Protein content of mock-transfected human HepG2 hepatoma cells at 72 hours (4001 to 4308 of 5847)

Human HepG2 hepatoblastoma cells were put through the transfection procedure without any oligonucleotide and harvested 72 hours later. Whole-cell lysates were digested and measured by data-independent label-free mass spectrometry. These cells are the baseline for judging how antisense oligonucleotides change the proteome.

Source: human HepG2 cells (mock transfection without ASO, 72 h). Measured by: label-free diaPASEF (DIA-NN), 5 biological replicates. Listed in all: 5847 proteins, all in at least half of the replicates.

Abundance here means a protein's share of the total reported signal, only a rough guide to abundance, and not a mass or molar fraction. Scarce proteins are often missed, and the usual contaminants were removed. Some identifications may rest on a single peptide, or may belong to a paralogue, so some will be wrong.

| Gene | Protein name | Share (ppm) |
| --- | --- | --- |
| CHID1 | Chitinase domain-containing protein 1 | 26 |
| NT5C3A | Cytosolic 5'-nucleotidase 3A | 26 |
| PIEZO1 | Piezo-type mechanosensitive ion channel component 1 | 26 |
| SPG21 | Maspardin | 26 |
| MRPL30 | Large ribosomal subunit protein uL30m | 26 |
| PHF3 | PHD finger protein 3 | 26 |
| NAA30 | N-alpha-acetyltransferase 30 | 26 |
| TRUB1 | Pseudouridylate synthase TRUB1 | 26 |
| ABCC2 | ATP-binding cassette sub-family C member 2 | 26 |
| SDR39U1 | Epimerase family protein SDR39U1 | 26 |
| TBP | TATA-box-binding protein | 26 |
| STX8 | Syntaxin-8 | 26 |
| TEX264 | Testis-expressed protein 264 | 26 |
| PNISR | Arginine/serine-rich protein PNISR | 26 |
| BPIFB2 | BPI fold-containing family B member 2 | 26 |
| ABITRAM | Protein Abitram | 26 |
| LNPEP | Leucyl-cystinyl aminopeptidase | 26 |
| AKAP8 | A-kinase anchor protein 8 | 26 |
| VASN | Vasorin | 26 |
| DNAJC19 | Mitochondrial import inner membrane translocase subunit TIM14 | 26 |
| YIF1A | Protein YIF1A | 26 |
| ADO | 2-aminoethanethiol dioxygenase | 26 |
| COQ3 | Ubiquinone biosynthesis O-methyltransferase, mitochondrial | 26 |
| POGLUT2 | Protein O-glucosyltransferase 2 | 26 |
| METTL9 | Protein-L-histidine N-pros-methyltransferase | 26 |
| MRGBP | MRG/MORF4L-binding protein | 26 |
| ZGPAT | Zinc finger CCCH-type with G patch domain-containing protein | 26 |
| NUMB | Protein numb homolog | 26 |
| MYL6B | Myosin light chain 6B | 26 |
| TUBGCP4 | Gamma-tubulin complex component 4 | 26 |
| MRPS18C | Small ribosomal subunit protein bS18m | 26 |
| FAM114A2 | Protein FAM114A2 | 26 |
| GTF2H2C | General transcription factor IIH subunit 2-like protein | 26 |
| TTC39B | Tetratricopeptide repeat protein 39B | 26 |
| XPC | DNA repair protein complementing XP-C cells | 26 |
| NBEA | Neurobeachin | 26 |
| EIF1 | Eukaryotic translation initiation factor 1 | 26 |
| PLXND1 | Plexin-D1 | 25 |
| PPP4R3B | Serine/threonine-protein phosphatase 4 regulatory subunit 3B | 25 |
| DNAJB14 | DnaJ homolog subfamily B member 14 | 25 |
| ASF1A | Histone chaperone ASF1A | 25 |
| MSI1 | RNA-binding protein Musashi homolog 1 | 25 |
| FIS1 | Mitochondrial fission 1 protein | 25 |
| AMACR | Alpha-methylacyl-CoA racemase | 25 |
| RPAP1 | RNA polymerase II-associated protein 1 | 25 |
| DNAJC5 | DnaJ homolog subfamily C member 5 | 25 |
| BPTF | Nucleosome-remodeling factor subunit BPTF | 25 |
| ATP7B | Copper-transporting ATPase 2 | 25 |
| CDC42EP1 | Cdc42 effector protein 1 | 25 |
| RHPN2 | Rhophilin-2 | 25 |
| ARMH3 | Armadillo-like helical domain-containing protein 3 | 25 |
| LCP1 | Plastin-2 | 25 |
| GK2 | Glycerol kinase 2 | 25 |
| UBAC2 | Ubiquitin-associated domain-containing protein 2 | 25 |
| SMARCAD1 | SWI/SNF-related matrix-associated actin-dependent regulator of chromatin subfamily A containing DEAD/H box 1 | 25 |
| TRAPPC1 | Trafficking protein particle complex subunit 1 | 25 |
| WDR89 | WD repeat-containing protein 89 | 25 |
| UHRF2 | E3 ubiquitin-protein ligase UHRF2 | 25 |
| WASF2 | Actin-binding protein WASF2 | 25 |
| FCF1 | rRNA-processing protein FCF1 homolog | 25 |
| DLG2 | Disks large homolog 2 | 25 |
| ITPRID2 | Protein ITPRID2 | 25 |
| RNF214 | RING finger protein 214 | 25 |
| URB2 | Unhealthy ribosome biogenesis protein 2 homolog | 25 |
| UXS1 | UDP-glucuronic acid decarboxylase 1 | 25 |
| YJU2 | Splicing factor YJU2 | 25 |
| GMEB2 | Glucocorticoid modulatory element-binding protein 2 | 25 |
| SH3GLB2 | Endophilin-B2 | 25 |
| CD74 | HLA class II histocompatibility antigen gamma chain | 25 |
| CORO7 | Coronin-7 | 25 |
| TMCC1 | Transmembrane and coiled-coil domains protein 1 | 25 |
| PAPOLG | Poly(A) polymerase gamma | 25 |
| RDH14 | Retinol dehydrogenase 14 | 25 |
| PRUNE1 | Exopolyphosphatase PRUNE1 | 25 |
| FAM118A | Protein FAM118A | 25 |
| PPP2R5E | Serine/threonine-protein phosphatase 2A 56 kDa regulatory subunit epsilon isoform | 25 |
| GTF2H4 | General transcription factor IIH subunit 4 | 25 |
| RIF1 | Telomere-associated protein RIF1 | 25 |
| ACAD8 | Isobutyryl-CoA dehydrogenase, mitochondrial | 25 |
| TRABD | TraB domain-containing protein | 25 |
| PCGF2 | Polycomb group RING finger protein 2 | 25 |
| RNASEH2B | Ribonuclease H2 subunit B | 25 |
| COG8 | Conserved oligomeric Golgi complex subunit 8 | 25 |
| SEMA4C | Semaphorin-4C | 25 |
| OSBPL11 | Oxysterol-binding protein-related protein 11 | 25 |
| KHK | Ketohexokinase | 25 |
| AURKA | Aurora kinase A | 25 |
| QRSL1 | Glutamyl-tRNA(Gln) amidotransferase subunit A, mitochondrial | 25 |
| SURF1 | Surfeit locus protein 1 | 25 |
| KIFAP3 | Kinesin-associated protein 3 | 25 |
| EXOC3 | Exocyst complex component 3 | 25 |
| GEMIN6 | Gem-associated protein 6 | 25 |
| ITCH | E3 ubiquitin-protein ligase Itchy homolog | 25 |
| RANBP10 | Ran-binding protein 10 | 25 |
| PPP1R9B | Neurabin-2 | 25 |
| PPAN | Suppressor of SWI4 1 homolog | 25 |
| MPP7 | MAGUK p55 subfamily member 7 | 25 |
| UBE4A | Ubiquitin conjugation factor E4 A | 25 |
| ZC3H11B | Zinc finger CCCH domain-containing protein 11B | 25 |
| RBM34 | RNA-binding protein 34 | 25 |
| CBL | E3 ubiquitin-protein ligase CBL | 25 |
| TMPPE | Transmembrane protein with metallophosphoesterase domain | 25 |
| NOA1 | Nitric oxide-associated protein 1 | 25 |
| RELCH | RAB11-binding protein RELCH | 25 |
| SOS2 | Son of sevenless homolog 2 | 25 |
| ORC2 | Origin recognition complex subunit 2 | 25 |
| MDP1 | Magnesium-dependent phosphatase 1 | 25 |
| ERCC6 | DNA excision repair protein ERCC-6 | 24 |
| UXT | Protein UXT | 24 |
| TRAPPC8 | Trafficking protein particle complex subunit 8 | 24 |
| ANKS1A | Ankyrin repeat and SAM domain-containing protein 1A | 24 |
| AKT1S1 | Proline-rich AKT1 substrate 1 | 24 |
| SORBS1 | Sorbin and SH3 domain-containing protein 1 | 24 |
| COMMD6 | COMM domain-containing protein 6 | 24 |
| VCPIP1 | Deubiquitinating protein VCPIP1 | 24 |
| GALNS | N-acetylgalactosamine-6-sulfatase | 24 |
| STX16 | Syntaxin-16 | 24 |
| SLC35B1 | Solute carrier family 35 member B1 | 24 |
| SORBS3 | Vinexin | 24 |
| MERTK | Tyrosine-protein kinase Mer | 24 |
| MED8 | Mediator of RNA polymerase II transcription subunit 8 | 24 |
| SNAPIN | SNARE-associated protein Snapin | 24 |
| PDLIM2 | PDZ and LIM domain protein 2 | 24 |
| PANK3 | Pantothenate kinase 3 | 24 |
| MYO6 | Unconventional myosin-VI | 24 |
| GHITM | Growth hormone-inducible transmembrane protein | 24 |
| AHCYL1 | S-adenosylhomocysteine hydrolase-like protein 1 | 24 |
| SMG8 | Nonsense-mediated mRNA decay factor SMG8 | 24 |
| PPT1 | Palmitoyl-protein thioesterase 1 | 24 |
| AAR2 | Protein AAR2 homolog | 24 |
| CNOT6 | CCR4-NOT transcription complex subunit 6 | 24 |
| GSTM2 | Glutathione S-transferase Mu 2 | 24 |
| TUBB8 | Tubulin beta-8 chain | 24 |
| USP13 | Ubiquitin carboxyl-terminal hydrolase 13 | 24 |
| IAH1 | Isoamyl acetate-hydrolyzing esterase 1 homolog | 24 |
| WDR91 | WD repeat-containing protein 91 | 24 |
| PBX2 | Pre-B-cell leukemia transcription factor 2 | 24 |
| NCOA3 | Nuclear receptor coactivator 3 | 24 |
| PRMT3 | Protein arginine N-methyltransferase 3 | 24 |
| RPP40 | Ribonuclease P protein subunit p40 | 24 |
| POLR3C | DNA-directed RNA polymerase III subunit RPC3 | 24 |
| RNASEH2A | Ribonuclease H2 subunit A | 24 |
| NCKIPSD | NCK-interacting protein with SH3 domain | 24 |
| AARSD1 | Alanyl-tRNA editing protein Aarsd1 | 24 |
| C17orf75 | Protein Njmu-R1 | 24 |
| CLN5 | Bis(monoacylglycero)phosphate synthase CLN5 | 24 |
| RABIF | Guanine nucleotide exchange factor MSS4 | 24 |
| NUDT8 | Mitochondrial coenzyme A diphosphatase NUDT8 | 24 |
| CLP1 | Polyribonucleotide 5'-hydroxyl-kinase Clp1 | 24 |
| ANKRD46 | Ankyrin repeat domain-containing protein 46 | 24 |
| UBAP2 | Ubiquitin-associated protein 2 | 24 |
| WASH3P | Putative WAS protein family homolog 3 | 24 |
| YAP1 | Transcriptional coactivator YAP1 | 24 |
| PIK3C3 | Phosphatidylinositol 3-kinase catalytic subunit type 3 | 24 |
| ROBO1 | Roundabout homolog 1 | 24 |
| WASHC5 | WASH complex subunit 5 | 24 |
| PRKAB2 | 5'-AMP-activated protein kinase subunit beta-2 | 24 |
| NFIL3 | Nuclear factor interleukin-3-regulated protein | 24 |
| LDHD | Probable D-lactate dehydrogenase, mitochondrial | 24 |
| RBBP6 | E3 ubiquitin-protein ligase RBBP6 | 24 |
| TESC | Calcineurin B homologous protein 3 | 24 |
| ATXN2 | Ataxin-2 | 24 |
| SINHCAF | SIN3-HDAC complex-associated factor | 24 |
| AIDA | Axin interactor, dorsalization-associated protein | 24 |
| MLH1 | DNA mismatch repair protein Mlh1 | 24 |
| GNL2 | Nucleolar GTP-binding protein 2 | 24 |
| SLC12A4 | Solute carrier family 12 member 4 | 24 |
| CTAGE1 | cTAGE family member 2 | 24 |
| PUM2 | Pumilio homolog 2 | 24 |
| MSRB2 | Methionine-R-sulfoxide reductase B2, mitochondrial | 24 |
| LRRFIP2 | Leucine-rich repeat flightless-interacting protein 2 | 24 |
| BAG4 | BAG family molecular chaperone regulator 4 | 24 |
| SYF2 | Pre-mRNA-splicing factor SYF2 | 24 |
| SP140L | Nuclear body protein SP140-like protein | 24 |
| DAB2 | Disabled homolog 2 | 24 |
| MNAT1 | CDK-activating kinase assembly factor MAT1 | 24 |
| ITM2B | Integral membrane protein 2B | 24 |
| EPB41L3 | Band 4.1-like protein 3 | 24 |
| WIZ | Protein Wiz | 24 |
| RTF2 | Replication termination factor 2 | 24 |
| FAM91A1 | Protein FAM91A1 | 24 |
| TRMT11 | tRNA (guanine(10)-N(2))-methyltransferase TRMT11 | 24 |
| POMP | Proteasome maturation protein | 24 |
| ZCCHC8 | Zinc finger CCHC domain-containing protein 8 | 24 |
| POLR1F | DNA-directed RNA polymerase I subunit RPA43 | 24 |
| ORC4 | Origin recognition complex subunit 4 | 24 |
| GHDC | GH3 domain-containing protein | 24 |
| BLOC1S1 | Biogenesis of lysosome-related organelles complex 1 subunit 1 | 24 |
| CENPB | Major centromere autoantigen B | 24 |
| DHX8 | ATP-dependent RNA helicase DHX8 | 24 |
| FADS2 | Acyl-CoA 6-desaturase | 24 |
| NOL8 | Nucleolar protein 8 | 24 |
| MEN1 | Menin | 23 |
| CDC23 | Cell division cycle protein 23 homolog | 23 |
| TERF2 | Telomeric repeat-binding factor 2 | 23 |
| ZNF598 | E3 ubiquitin-protein ligase ZNF598 | 23 |
| ARHGEF40 | Rho guanine nucleotide exchange factor 40 | 23 |
| NACC1 | Nucleus accumbens-associated protein 1 | 23 |
| ELMO2 | Engulfment and cell motility protein 2 | 23 |
| DNAJB6 | DnaJ homolog subfamily B member 6 | 23 |
| NSMCE1 | Non-structural maintenance of chromosomes element 1 homolog | 23 |
| SPG7 | Mitochondrial inner membrane m-AAA protease component paraplegin | 23 |
| FMC1 | Protein FMC1 homolog | 23 |
| IQSEC2 | IQ motif and SEC7 domain-containing protein 2 | 23 |
| TRMT2A | tRNA (uracil-5-)-methyltransferase homolog A | 23 |
| CLDND1 | Claudin domain-containing protein 1 | 23 |
| MYD88 | Myeloid differentiation primary response protein MyD88 | 23 |
| NDC1 | Nucleoporin NDC1 | 23 |
| SVIL | Supervillin | 23 |
| SLC30A1 | Proton-coupled zinc antiporter SLC30A1 | 23 |
| TAP1 | Antigen peptide transporter 1 | 23 |
| CYP4F11 | Cytochrome P450 4F11 | 23 |
| SLC26A6 | Solute carrier family 26 member 6 | 23 |
| PPP1R9A | Neurabin-1 | 23 |
| ACYP1 | Acylphosphatase-1 | 23 |
| PARD6B | Partitioning defective 6 homolog beta | 23 |
| RNF2 | E3 ubiquitin-protein ligase RING2 | 23 |
| FGD4 | FYVE, RhoGEF and PH domain-containing protein 4 | 23 |
| NGRN | Neugrin | 23 |
| S100A16 | Protein S100-A16 | 23 |
| UBE2Q1 | Ubiquitin-conjugating enzyme E2 Q1 | 23 |
| ARID2 | AT-rich interactive domain-containing protein 2 | 23 |
| DENND10 | DENN domain-containing protein 10 | 23 |
| LLGL2 | LLGL scribble cell polarity complex component 2 | 23 |
| PEA15 | Astrocytic phosphoprotein PEA-15 | 23 |
| KPNA4 | Importin subunit alpha-3 | 23 |
| SH3BP4 | SH3 domain-binding protein 4 | 23 |
| CUL9 | Cullin-9 | 23 |
| HOMER1 | Homer protein homolog 1 | 23 |
| WIPF2 | WAS/WASL-interacting protein family member 2 | 23 |
| EMILIN1 | EMILIN-1 | 23 |
| SEPHS2 | Selenide, water dikinase 2 | 23 |
| TMEM120A | Transmembrane protein 120A | 23 |
| SMC6 | Structural maintenance of chromosomes protein 6 | 23 |
| MAGI1 | Membrane-associated guanylate kinase, WW and PDZ domain-containing protein 1 | 23 |
| PURB | Transcriptional regulator protein Pur-beta | 23 |
| ZMYM3 | Zinc finger MYM-type protein 3 | 23 |
| LUZP1 | Leucine zipper protein 1 | 23 |
| FBXO38 | F-box only protein 38 | 23 |
| HAAO | 3-hydroxyanthranilate 3,4-dioxygenase | 23 |
| VPS16 | Vacuolar protein sorting-associated protein 16 homolog | 23 |
| COMMD7 | COMM domain-containing protein 7 | 23 |
| TRIB3 | Tribbles homolog 3 | 23 |
| DHX35 | Probable ATP-dependent RNA helicase DHX35 | 23 |
| STK4 | Serine/threonine-protein kinase 4 | 23 |
| DHPS | Deoxyhypusine synthase | 23 |
| SRCAP | Helicase SRCAP | 23 |
| VPS51 | Vacuolar protein sorting-associated protein 51 homolog | 23 |
| EAPP | E2F-associated phosphoprotein | 23 |
| OTUD4 | OTU domain-containing protein 4 | 23 |
| AVL9 | Late secretory pathway protein AVL9 homolog | 23 |
| TIGAR | Fructose-2,6-bisphosphatase TIGAR | 23 |
| BAK1 | Bcl-2 homologous antagonist/killer | 23 |
| YEATS4 | YEATS domain-containing protein 4 | 23 |
| ARHGAP35 | Rho GTPase-activating protein 35 | 23 |
| MTERF3 | Transcription termination factor 3, mitochondrial | 23 |
| STK38 | Serine/threonine-protein kinase 38 | 23 |
| PTPN12 | Tyrosine-protein phosphatase non-receptor type 12 | 23 |
| SNRNP27 | U4/U6.U5 small nuclear ribonucleoprotein 27 kDa protein | 23 |
| PRKAB1 | 5'-AMP-activated protein kinase subunit beta-1 | 23 |
| DCP1A | mRNA-decapping enzyme 1A | 23 |
| MRPS14 | Small ribosomal subunit protein uS14m | 23 |
| CIB1 | Calcium and integrin-binding protein 1 | 23 |
| PITHD1 | PITH domain-containing protein 1 | 23 |
| PATZ1 | POZ-, AT hook-, and zinc finger-containing protein 1 | 23 |
| TMEM115 | Transmembrane protein 115 | 22 |
| RAB1C | Putative Ras-related protein Rab-1C | 22 |
| ATE1 | Arginyl-tRNA--protein transferase 1 | 22 |
| MYO1G | Unconventional myosin-Ig | 22 |
| NHERF2 | Na(+)/H(+) exchange regulatory cofactor NHE-RF2 | 22 |
| IFIT5 | Interferon-induced protein with tetratricopeptide repeats 5 | 22 |
| ENDOG | Endonuclease G, mitochondrial | 22 |
| CC2D1B | Coiled-coil and C2 domain-containing protein 1B | 22 |
| ZFP36L2 | mRNA decay activator protein ZFP36L2 | 22 |
| KIF4A | Chromosome-associated kinesin KIF4A | 22 |
| PRKCQ | Protein kinase C theta type | 22 |
| IFRD2 | Interferon-related developmental regulator 2 | 22 |
| MAP4K3 | Mitogen-activated protein kinase kinase kinase kinase 3 | 22 |
| GLMN | Glomulin | 22 |
| CCNYL1 | Cyclin-Y-like protein 1 | 22 |
| INHBE | Inhibin beta E chain | 22 |
| RAMAC | RNA guanine-N7 methyltransferase activating subunit | 22 |
| NKTR | NK-tumor recognition protein | 22 |
| FTH1 | Ferritin heavy chain | 22 |
| PPM1B | Protein phosphatase 1B | 22 |
| ATP2B4 | Plasma membrane calcium-transporting ATPase 4 | 22 |
| ZNF451 | E3 SUMO-protein ligase ZNF451 | 22 |
| RACGAP1 | Rac GTPase-activating protein 1 | 22 |
| ACSF3 | Malonate--CoA ligase ACSF3, mitochondrial | 22 |
| VPS11 | Vacuolar protein sorting-associated protein 11 homolog | 22 |
| SLC12A2 | Solute carrier family 12 member 2 | 22 |
| ESRP2 | Epithelial splicing regulatory protein 2 | 22 |
| INTS10 | Integrator complex subunit 10 | 22 |
| FNDC3A | Fibronectin type-III domain-containing protein 3A | 22 |
| ECSIT | Evolutionarily conserved signaling intermediate in Toll pathway, mitochondrial | 22 |
| ZMYND8 | MYND-type zinc finger-containing chromatin reader ZMYND8 | 22 |
| NT5DC3 | 5'-nucleotidase domain-containing protein 3 | 22 |
| LAMB2 | Laminin subunit beta-2 | 22 |
| RSF1 | Remodeling and spacing factor 1 | 22 |
| CCZ1 | Vacuolar fusion protein CCZ1 homolog | 22 |
| HIP1R | Huntingtin-interacting protein 1-related protein | 22 |
| THADA | tRNA (32-2'-O)-methyltransferase regulator THADA | 22 |
| LRRC20 | Leucine-rich repeat-containing protein 20 | 22 |
| MYORG | Myogenesis-regulating glycosidase | 22 |
| LRCH4 | Leucine-rich repeat and calponin homology domain-containing protein 4 | 22 |
| SLC37A4 | Glucose-6-phosphate exchanger SLC37A4 | 22 |
| GRK2 | Beta-adrenergic receptor kinase 1 | 22 |
| PARP2 | Poly [ADP-ribose] polymerase 2 | 22 |